# Proteome of microglia isolated from 1-month-old wild-type mouse cerebrum (1 to 212 of 5954)

Microglia, the resident immune cells of the brain, were isolated from the cerebrum of young wild-type C57BL/6J mice by magnetic sorting of CD11b-positive cells after enzymatic and mechanical dissociation of the tissue. These mice served as age-matched controls for a knock-in model of amyloid pathology.

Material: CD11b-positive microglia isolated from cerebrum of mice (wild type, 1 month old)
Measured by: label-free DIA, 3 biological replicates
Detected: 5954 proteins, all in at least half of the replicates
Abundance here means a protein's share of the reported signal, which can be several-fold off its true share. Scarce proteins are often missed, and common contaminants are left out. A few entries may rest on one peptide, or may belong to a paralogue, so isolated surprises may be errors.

{"rank": 1, "gene": "Actb", "description": "Actin, cytoplasmic 1", "amount (%)": 2.6}
{"rank": 2, "gene": "Cfl1", "description": "Cofilin-1", "amount (%)": 2.2}
{"rank": 3, "gene": "Tuba1a", "description": "Tubulin alpha-1A chain", "amount (%)": 1.1}
{"rank": 4, "gene": "Tubb4b", "description": "Tubulin beta-4B chain", "amount (%)": 1}
{"rank": 5, "gene": "Ldhb", "description": "L-lactate dehydrogenase B chain", "amount (%)": 0.91}
{"rank": 6, "gene": "P2ry12", "description": "P2Y purinoceptor 12", "amount (%)": 0.83}
{"rank": 7, "gene": "Gapdh", "description": "Glyceraldehyde-3-phosphate dehydrogenase", "amount (%)": 0.81}
{"rank": 8, "gene": "Pfn1", "description": "Profilin-1", "amount (%)": 0.76}
{"rank": 9, "gene": "Ywhaz", "description": "14-3-3 protein zeta/delta", "amount (%)": 0.72}
{"rank": 10, "gene": "Ckb", "description": "Creatine kinase B-type", "amount (%)": 0.68}
{"rank": 11, "gene": "Tubb5", "description": "Tubulin beta-5 chain", "amount (%)": 0.6}
{"rank": 12, "gene": "Rac1", "description": "Ras-related C3 botulinum toxin substrate 1", "amount (%)": 0.6}
{"rank": 13, "gene": "Psap", "description": "Prosaposin", "amount (%)": 0.57}
{"rank": 14, "gene": "Pkm", "description": "Pyruvate kinase PKM", "amount (%)": 0.56}
{"rank": 15, "gene": "Cotl1", "description": "Coactosin-like protein", "amount (%)": 0.54}
{"rank": 16, "gene": "Atp5f1a", "description": "ATP synthase F(1) complex subunit alpha, mitochondrial", "amount (%)": 0.5}
{"rank": 17, "gene": "Lcp1", "description": "Plastin-2", "amount (%)": 0.49}
{"rank": 18, "gene": "Hsp90ab1", "description": "Heat shock protein HSP 90-beta", "amount (%)": 0.48}
{"rank": 19, "gene": "Dpysl2", "description": "Dihydropyrimidinase-related protein 2", "amount (%)": 0.47}
{"rank": 20, "gene": "Ppia", "description": "Peptidyl-prolyl cis-trans isomerase A", "amount (%)": 0.47}
{"rank": 21, "gene": "Coro1a", "description": "Coronin-1A", "amount (%)": 0.47}
{"rank": 22, "gene": "Eef1a2", "description": "Elongation factor 1-alpha 2", "amount (%)": 0.47}
{"rank": 23, "gene": "Anxa3", "description": "Annexin A3", "amount (%)": 0.46}
{"rank": 24, "gene": "Ywhab", "description": "14-3-3 protein beta/alpha", "amount (%)": 0.44}
{"rank": 25, "gene": "Ldha", "description": "L-lactate dehydrogenase A chain", "amount (%)": 0.4}
{"rank": 26, "gene": "H1-3", "description": "Histone H1.3", "amount (%)": 0.4}
{"rank": 27, "gene": "Actg1", "description": "Actin, cytoplasmic 2", "amount (%)": 0.4}
{"rank": 28, "gene": "Fscn1", "description": "Fascin", "amount (%)": 0.39}
{"rank": 29, "gene": "Tpm3", "description": "Tropomyosin alpha-3 chain", "amount (%)": 0.39}
{"rank": 30, "gene": "Cap1", "description": "Adenylyl cyclase-associated protein 1", "amount (%)": 0.37}
{"rank": 31, "gene": "Rps27a", "description": "Ubiquitin-ribosomal protein eS31 fusion protein", "amount (%)": 0.37}
{"rank": 32, "gene": "Kctd12", "description": "BTB/POZ domain-containing protein KCTD12", "amount (%)": 0.35}
{"rank": 33, "gene": "Cltc", "description": "Clathrin heavy chain 1", "amount (%)": 0.35}
{"rank": 34, "gene": "Wdr1", "description": "WD repeat-containing protein 1", "amount (%)": 0.35}
{"rank": 35, "gene": "Ywhae", "description": "14-3-3 protein epsilon", "amount (%)": 0.35}
{"rank": 36, "gene": "Ctsd", "description": "Cathepsin D", "amount (%)": 0.34}
{"rank": 37, "gene": "Ywhah", "description": "14-3-3 protein eta", "amount (%)": 0.34}
{"rank": 38, "gene": "Hnrnpa2b1", "description": "Heterogeneous nuclear ribonucleoproteins A2/B1", "amount (%)": 0.33}
{"rank": 39, "gene": "Rhoa", "description": "Transforming protein RhoA", "amount (%)": 0.33}
{"rank": 40, "gene": "Calm1", "description": "Calmodulin", "amount (%)": 0.32}
{"rank": 41, "gene": "Hspa8", "description": "Heat shock cognate 71 kDa protein", "amount (%)": 0.3}
{"rank": 42, "gene": "Eef1a1", "description": "Elongation factor 1-alpha 1", "amount (%)": 0.29}
{"rank": 43, "gene": "Arhgdia", "description": "Rho GDP-dissociation inhibitor 1", "amount (%)": 0.28}
{"rank": 44, "gene": "Epb41l2", "description": "Band 4.1-like protein 2", "amount (%)": 0.27}
{"rank": 45, "gene": "Gdi2", "description": "Rab GDP dissociation inhibitor beta", "amount (%)": 0.26}
{"rank": 46, "gene": "Rdx", "description": "Radixin", "amount (%)": 0.26}
{"rank": 47, "gene": "Hbb-b1", "description": "Hemoglobin subunit beta-1", "amount (%)": 0.25}
{"rank": 48, "gene": "Slc25a5", "description": "ADP/ATP translocase 2", "amount (%)": 0.25}
{"rank": 49, "gene": "Crybb1", "description": "Beta-crystallin B1", "amount (%)": 0.25}
{"rank": 50, "gene": "Msn", "description": "Moesin", "amount (%)": 0.24}
{"rank": 51, "gene": "Prdx5", "description": "Peroxiredoxin-5, mitochondrial", "amount (%)": 0.22}
{"rank": 52, "gene": "Rab11b", "description": "Ras-related protein Rab-11B", "amount (%)": 0.22}
{"rank": 53, "gene": "Vdac2", "description": "Non-selective voltage-gated ion channel VDAC2", "amount (%)": 0.22}
{"rank": 54, "gene": "Tuba4a", "description": "Tubulin alpha-4A chain", "amount (%)": 0.21}
{"rank": 55, "gene": "Cyfip1", "description": "Cytoplasmic FMR1-interacting protein 1", "amount (%)": 0.21}
{"rank": 56, "gene": "Cndp2", "description": "Cytosolic non-specific dipeptidase", "amount (%)": 0.21}
{"rank": 57, "gene": "Pdia3", "description": "Protein disulfide-isomerase A3", "amount (%)": 0.21}
{"rank": 58, "gene": "Mdh1", "description": "Malate dehydrogenase, cytoplasmic", "amount (%)": 0.21}
{"rank": 59, "gene": "Arf1", "description": "ADP-ribosylation factor 1", "amount (%)": 0.21}
{"rank": 60, "gene": "Mapk3", "description": "Mitogen-activated protein kinase 3", "amount (%)": 0.21}
{"rank": 61, "gene": "Eno1", "description": "Alpha-enolase", "amount (%)": 0.2}
{"rank": 62, "gene": "Dstn", "description": "Destrin", "amount (%)": 0.2}
{"rank": 63, "gene": "Hexb", "description": "Beta-hexosaminidase subunit beta", "amount (%)": 0.2}
{"rank": 64, "gene": "Calr", "description": "Calreticulin", "amount (%)": 0.2}
{"rank": 65, "gene": "Ywhag", "description": "14-3-3 protein gamma", "amount (%)": 0.2}
{"rank": 66, "gene": "Rap1b", "description": "Ras-related protein Rap-1b", "amount (%)": 0.19}
{"rank": 67, "gene": "Efhd2", "description": "EF-hand domain-containing protein D2", "amount (%)": 0.19}
{"rank": 68, "gene": "Ctsb", "description": "Cathepsin B", "amount (%)": 0.19}
{"rank": 69, "gene": "Eef2", "description": "Elongation factor 2", "amount (%)": 0.19}
{"rank": 70, "gene": "Arsb", "description": "Arylsulfatase B", "amount (%)": 0.19}
{"rank": 71, "gene": "Gnai1", "description": "Guanine nucleotide-binding protein G(i) subunit alpha-1", "amount (%)": 0.18}
{"rank": 72, "gene": "Slc25a4", "description": "ADP/ATP translocase 1", "amount (%)": 0.18}
{"rank": 73, "gene": "Tpi1", "description": "Triosephosphate isomerase", "amount (%)": 0.18}
{"rank": 74, "gene": "Mbp", "description": "Myelin basic protein", "amount (%)": 0.18}
{"rank": 75, "gene": "Hnrnpk", "description": "Heterogeneous nuclear ribonucleoprotein K", "amount (%)": 0.18}
{"rank": 76, "gene": "H4c1", "description": "Histone H4", "amount (%)": 0.18}
{"rank": 77, "gene": "Gnb1", "description": "Guanine nucleotide-binding protein G(I)/G(S)/G(T) subunit beta-1", "amount (%)": 0.18}
{"rank": 78, "gene": "H1-4", "description": "Histone H1.4", "amount (%)": 0.18}
{"rank": 79, "gene": "Cyrib", "description": "CYFIP-related Rac1 interactor B", "amount (%)": 0.18}
{"rank": 80, "gene": "Wasf2", "description": "Actin-binding protein WASF2", "amount (%)": 0.18}
{"rank": 81, "gene": "Marcks", "description": "Myristoylated alanine-rich C-kinase substrate", "amount (%)": 0.17}
{"rank": 82, "gene": "Vdac1", "description": "Non-selective voltage-gated ion channel VDAC1", "amount (%)": 0.17}
{"rank": 83, "gene": "Hsp90b1", "description": "Endoplasmin", "amount (%)": 0.17}
{"rank": 84, "gene": "Asah1", "description": "Acid ceramidase", "amount (%)": 0.17}
{"rank": 85, "gene": "Rab7a", "description": "Ras-related protein Rab-7a", "amount (%)": 0.17}
{"rank": 86, "gene": "Taldo1", "description": "Transaldolase", "amount (%)": 0.17}
{"rank": 87, "gene": "Pnp", "description": "Purine nucleoside phosphorylase", "amount (%)": 0.16}
{"rank": 88, "gene": "Hspa5", "description": "Endoplasmic reticulum chaperone BiP", "amount (%)": 0.16}
{"rank": 89, "gene": "Rgs10", "description": "Regulator of G-protein signaling 10", "amount (%)": 0.16}
{"rank": 90, "gene": "Aldoa", "description": "Fructose-bisphosphate aldolase A", "amount (%)": 0.16}
{"rank": 91, "gene": "Prdx1", "description": "Peroxiredoxin-1", "amount (%)": 0.16}
{"rank": 92, "gene": "Atp5f1b", "description": "ATP synthase F(1) complex catalytic subunit beta, mitochondrial", "amount (%)": 0.16}
{"rank": 93, "gene": "Akr1b1", "description": "Aldo-keto reductase family 1 member B1", "amount (%)": 0.16}
{"rank": 94, "gene": "Arpc4", "description": "Actin-related protein 2/3 complex subunit 4", "amount (%)": 0.16}
{"rank": 95, "gene": "Trafd1", "description": "TRAF-type zinc finger domain-containing protein 1", "amount (%)": 0.16}
{"rank": 96, "gene": "Arpc5", "description": "Actin-related protein 2/3 complex subunit 5", "amount (%)": 0.16}
{"rank": 97, "gene": "Tmem119", "description": "Transmembrane protein 119", "amount (%)": 0.15}
{"rank": 98, "gene": "Tubb2a", "description": "Tubulin beta-2A chain", "amount (%)": 0.15}
{"rank": 99, "gene": "Lpcat2", "description": "Lysophosphatidylcholine acyltransferase 2", "amount (%)": 0.15}
{"rank": 100, "gene": "Ptms", "description": "Parathymosin", "amount (%)": 0.15}
{"rank": 101, "gene": "Ran", "description": "GTP-binding nuclear protein Ran", "amount (%)": 0.15}
{"rank": 102, "gene": "Hspe1", "description": "10 kDa heat shock protein, mitochondrial", "amount (%)": 0.15}
{"rank": 103, "gene": "Capza1", "description": "F-actin-capping protein subunit alpha-1", "amount (%)": 0.15}
{"rank": 104, "gene": "Hmgb1", "description": "High mobility group protein B1", "amount (%)": 0.15}
{"rank": 105, "gene": "Actr2", "description": "Actin-related protein 2", "amount (%)": 0.15}
{"rank": 106, "gene": "Sod1", "description": "Superoxide dismutase [Cu-Zn]", "amount (%)": 0.14}
{"rank": 107, "gene": "Phgdh", "description": "D-3-phosphoglycerate dehydrogenase", "amount (%)": 0.14}
{"rank": 108, "gene": "Abhd12", "description": "Lysophosphatidylserine lipase ABHD12", "amount (%)": 0.14}
{"rank": 109, "gene": "Pgk1", "description": "Phosphoglycerate kinase 1", "amount (%)": 0.14}
{"rank": 110, "gene": "Rps3", "description": "Small ribosomal subunit protein uS3", "amount (%)": 0.14}
{"rank": 111, "gene": "Arpc1b", "description": "Actin-related protein 2/3 complex subunit 1B", "amount (%)": 0.14}
{"rank": 112, "gene": "Hnrnpd", "description": "Heterogeneous nuclear ribonucleoprotein D0", "amount (%)": 0.14}
{"rank": 113, "gene": "Hspa1l", "description": "Heat shock 70 kDa protein 1-like", "amount (%)": 0.13}
{"rank": 114, "gene": "Cs", "description": "Citrate synthase, mitochondrial", "amount (%)": 0.13}
{"rank": 115, "gene": "Gnb2", "description": "Guanine nucleotide-binding protein G(I)/G(S)/G(T) subunit beta-2", "amount (%)": 0.13}
{"rank": 116, "gene": "Actr3", "description": "Actin-related protein 3", "amount (%)": 0.13}
{"rank": 117, "gene": "Itgb2", "description": "Integrin beta-2", "amount (%)": 0.13}
{"rank": 118, "gene": "Slc25a3", "description": "Solute carrier family 25 member 3", "amount (%)": 0.13}
{"rank": 119, "gene": "Rhog", "description": "Rho-related GTP-binding protein RhoG", "amount (%)": 0.13}
{"rank": 120, "gene": "Glud1", "description": "Glutamate dehydrogenase 1, mitochondrial", "amount (%)": 0.13}
{"rank": 121, "gene": "Arpc2", "description": "Actin-related protein 2/3 complex subunit 2", "amount (%)": 0.13}
{"rank": 122, "gene": "Ptpn6", "description": "Tyrosine-protein phosphatase non-receptor type 6", "amount (%)": 0.13}
{"rank": 123, "gene": "Basp1", "description": "Brain acid soluble protein 1", "amount (%)": 0.13}
{"rank": 124, "gene": "Ptgr3", "description": "Prostaglandin reductase-3", "amount (%)": 0.13}
{"rank": 125, "gene": "Hcls1", "description": "Hematopoietic lineage cell-specific protein", "amount (%)": 0.12}
{"rank": 126, "gene": "Nme2", "description": "Nucleoside diphosphate kinase B", "amount (%)": 0.12}
{"rank": 127, "gene": "Fermt3", "description": "Fermitin family homolog 3", "amount (%)": 0.12}
{"rank": 128, "gene": "Park7", "description": "Parkinson disease protein 7 homolog", "amount (%)": 0.12}
{"rank": 129, "gene": "H1-5", "description": "Histone H1.5", "amount (%)": 0.12}
{"rank": 130, "gene": "Rpsa", "description": "Small ribosomal subunit protein uS2", "amount (%)": 0.12}
{"rank": 131, "gene": "Cryl1", "description": "Lambda-crystallin homolog", "amount (%)": 0.12}
{"rank": 132, "gene": "Mapk15", "description": "Mitogen-activated protein kinase 15", "amount (%)": 0.12}
{"rank": 133, "gene": "Aco2", "description": "Aconitate hydratase, mitochondrial", "amount (%)": 0.12}
{"rank": 134, "gene": "Tkt", "description": "Transketolase", "amount (%)": 0.12}
{"rank": 135, "gene": "Pld4", "description": "5'-3' exonuclease PLD4", "amount (%)": 0.11}
{"rank": 136, "gene": "Prpf8", "description": "Pre-mRNA-processing-splicing factor 8", "amount (%)": 0.11}
{"rank": 137, "gene": "H2ac20/Hist2h2aa1", "description": "Histone H2A type 2-C", "amount (%)": 0.11}
{"rank": 138, "gene": "Cox4i1", "description": "Cytochrome c oxidase subunit 4 isoform 1, mitochondrial", "amount (%)": 0.11}
{"rank": 139, "gene": "St13", "description": "Hsc70-interacting protein", "amount (%)": 0.11}
{"rank": 140, "gene": "Itgam", "description": "Integrin alpha-M", "amount (%)": 0.11}
{"rank": 141, "gene": "Ehd4", "description": "EH domain-containing protein 4", "amount (%)": 0.11}
{"rank": 142, "gene": "Mdh2", "description": "Malate dehydrogenase, mitochondrial", "amount (%)": 0.11}
{"rank": 143, "gene": "Abi3", "description": "ABI gene family member 3", "amount (%)": 0.11}
{"rank": 144, "gene": "Psme1", "description": "Proteasome activator complex subunit 1", "amount (%)": 0.11}
{"rank": 145, "gene": "Cdc42", "description": "Cell division control protein 42 homolog", "amount (%)": 0.11}
{"rank": 146, "gene": "Bin1", "description": "Myc box-dependent-interacting protein 1", "amount (%)": 0.11}
{"rank": 147, "gene": "Entpd1", "description": "Ectonucleoside triphosphate diphosphohydrolase 1", "amount (%)": 0.11}
{"rank": 148, "gene": "Rab8a", "description": "Ras-related protein Rab-8A", "amount (%)": 0.11}
{"rank": 149, "gene": "Capzb", "description": "F-actin-capping protein subunit beta", "amount (%)": 0.11}
{"rank": 150, "gene": "Pcbp2", "description": "Poly(rC)-binding protein 2", "amount (%)": 0.1}
{"rank": 151, "gene": "Bin2", "description": "Bridging integrator 2", "amount (%)": 0.1}
{"rank": 152, "gene": "Atp1a1", "description": "Sodium/potassium-transporting ATPase subunit alpha-1", "amount (%)": 0.1}
{"rank": 153, "gene": "Clic1", "description": "Chloride intracellular channel protein 1", "amount (%)": 0.1}
{"rank": 154, "gene": "Tln1", "description": "Talin-1", "amount (%)": 0.1}
{"rank": 155, "gene": "Coro1b", "description": "Coronin-1B", "amount (%)": 0.1}
{"rank": 156, "gene": "Clta", "description": "Clathrin light chain A", "amount (%)": 0.1}
{"rank": 157, "gene": "Epdr1", "description": "Mammalian ependymin-related protein 1", "amount (%)": 0.1}
{"rank": 158, "gene": "Anp32a", "description": "Acidic leucine-rich nuclear phosphoprotein 32 family member A", "amount (%)": 0.099}
{"rank": 159, "gene": "Pycard", "description": "Apoptosis-associated speck-like protein containing a CARD", "amount (%)": 0.097}
{"rank": 160, "gene": "Hnrnpu", "description": "Heterogeneous nuclear ribonucleoprotein U", "amount (%)": 0.097}
{"rank": 161, "gene": "Fcer1g", "description": "High affinity immunoglobulin epsilon receptor subunit gamma", "amount (%)": 0.097}
{"rank": 162, "gene": "Stx7", "description": "Syntaxin-7", "amount (%)": 0.097}
{"rank": 163, "gene": "Rpl27a", "description": "Large ribosomal subunit protein uL15", "amount (%)": 0.096}
{"rank": 164, "gene": "Vcp", "description": "Transitional endoplasmic reticulum ATPase", "amount (%)": 0.095}
{"rank": 165, "gene": "Rpl13", "description": "Large ribosomal subunit protein eL13", "amount (%)": 0.093}
{"rank": 166, "gene": "Npl", "description": "N-acetylneuraminate lyase", "amount (%)": 0.093}
{"rank": 167, "gene": "Hspd1", "description": "60 kDa heat shock protein, mitochondrial", "amount (%)": 0.092}
{"rank": 168, "gene": "Rps25", "description": "Small ribosomal subunit protein eS25", "amount (%)": 0.092}
{"rank": 169, "gene": "Cox5b", "description": "Cytochrome c oxidase subunit 5B, mitochondrial", "amount (%)": 0.092}
{"rank": 170, "gene": "Rps9", "description": "Small ribosomal subunit protein uS4", "amount (%)": 0.091}
{"rank": 171, "gene": "Rab5c", "description": "Ras-related protein Rab-5C", "amount (%)": 0.091}
{"rank": 172, "gene": "Hadhb", "description": "Trifunctional enzyme subunit beta, mitochondrial", "amount (%)": 0.09}
{"rank": 173, "gene": "Rap1a", "description": "Ras-related protein Rap-1A", "amount (%)": 0.089}
{"rank": 174, "gene": "Ube2n", "description": "Ubiquitin-conjugating enzyme E2 N", "amount (%)": 0.089}
{"rank": 175, "gene": "Tpm2", "description": "Tropomyosin beta chain", "amount (%)": 0.089}
{"rank": 176, "gene": "Elmo1", "description": "Engulfment and cell motility protein 1", "amount (%)": 0.086}
{"rank": 177, "gene": "Dnm2", "description": "Dynamin-2", "amount (%)": 0.085}
{"rank": 178, "gene": "Hnrnpa0", "description": "Heterogeneous nuclear ribonucleoprotein A0", "amount (%)": 0.085}
{"rank": 179, "gene": "Gpx1", "description": "Glutathione peroxidase 1", "amount (%)": 0.085}
{"rank": 180, "gene": "Ptgs1", "description": "Prostaglandin G/H synthase 1", "amount (%)": 0.084}
{"rank": 181, "gene": "H1-2", "description": "Histone H1.2", "amount (%)": 0.084}
{"rank": 182, "gene": "Pgam1", "description": "Phosphoglycerate mutase 1", "amount (%)": 0.083}
{"rank": 183, "gene": "Rpl18", "description": "Large ribosomal subunit protein eL18", "amount (%)": 0.083}
{"rank": 184, "gene": "Vps35", "description": "Vacuolar protein sorting-associated protein 35", "amount (%)": 0.082}
{"rank": 185, "gene": "Ppp1cc", "description": "Serine/threonine-protein phosphatase PP1-gamma catalytic subunit", "amount (%)": 0.081}
{"rank": 186, "gene": "Srsf2", "description": "Serine/arginine-rich splicing factor 2", "amount (%)": 0.08}
{"rank": 187, "gene": "Eef1b", "description": "Elongation factor 1-beta", "amount (%)": 0.08}
{"rank": 188, "gene": "Prdx2", "description": "Peroxiredoxin-2", "amount (%)": 0.08}
{"rank": 189, "gene": "Fus", "description": "RNA-binding protein FUS", "amount (%)": 0.079}
{"rank": 190, "gene": "Uba1", "description": "Ubiquitin-like modifier-activating enzyme 1", "amount (%)": 0.079}
{"rank": 191, "gene": "Rps3a", "description": "Small ribosomal subunit protein eS1", "amount (%)": 0.078}
{"rank": 192, "gene": "Capza2", "description": "F-actin-capping protein subunit alpha-2", "amount (%)": 0.078}
{"rank": 193, "gene": "Pebp1", "description": "Phosphatidylethanolamine-binding protein 1", "amount (%)": 0.078}
{"rank": 194, "gene": "Ppp3ca", "description": "Protein phosphatase 3 catalytic subunit alpha", "amount (%)": 0.078}
{"rank": 195, "gene": "Rps18", "description": "Small ribosomal subunit protein uS13", "amount (%)": 0.077}
{"rank": 196, "gene": "H2bc7/H2bc3/H2bc12/…", "description": "Histone H2B type 1-F/J/L", "amount (%)": 0.077}
{"rank": 197, "gene": "Cnp", "description": "2',3'-cyclic-nucleotide 3'-phosphodiesterase", "amount (%)": 0.077}
{"rank": 198, "gene": "Hnrnpa3", "description": "Heterogeneous nuclear ribonucleoprotein A3", "amount (%)": 0.076}
{"rank": 199, "gene": "Rack1", "description": "Small ribosomal subunit protein RACK1", "amount (%)": 0.076}
{"rank": 200, "gene": "Psme2", "description": "Proteasome activator complex subunit 2", "amount (%)": 0.076}
{"rank": 201, "gene": "Pacsin2", "description": "Protein kinase C and casein kinase substrate in neurons protein 2", "amount (%)": 0.076}
{"rank": 202, "gene": "Anxa6", "description": "Annexin A6", "amount (%)": 0.075}
{"rank": 203, "gene": "Psma7", "description": "Proteasome subunit alpha type-7", "amount (%)": 0.075}
{"rank": 204, "gene": "Eif4a1", "description": "Eukaryotic initiation factor 4A-I", "amount (%)": 0.075}
{"rank": 205, "gene": "Ncl", "description": "Nucleolin", "amount (%)": 0.075}
{"rank": 206, "gene": "Slc3a2", "description": "Amino acid transporter heavy chain SLC3A2", "amount (%)": 0.075}
{"rank": 207, "gene": "Ddx17", "description": "Probable ATP-dependent RNA helicase DDX17", "amount (%)": 0.075}
{"rank": 208, "gene": "Kctd16", "description": "BTB/POZ domain-containing protein KCTD16", "amount (%)": 0.075}
{"rank": 209, "gene": "Rac2", "description": "Ras-related C3 botulinum toxin substrate 2", "amount (%)": 0.074}
{"rank": 210, "gene": "Ppib", "description": "Peptidyl-prolyl cis-trans isomerase B", "amount (%)": 0.073}
{"rank": 211, "gene": "Canx", "description": "Calnexin", "amount (%)": 0.072}
{"rank": 212, "gene": "Rpl6", "description": "Large ribosomal subunit protein eL6", "amount (%)": 0.071}

Cytoskeletal and motility proteins such as beta-actin, cofilin, profilin and tubulins rank among the most abundant, alongside the homeostatic microglial receptor P2Y12 and the leukocyte proteins plastin-2 and coronin-1A.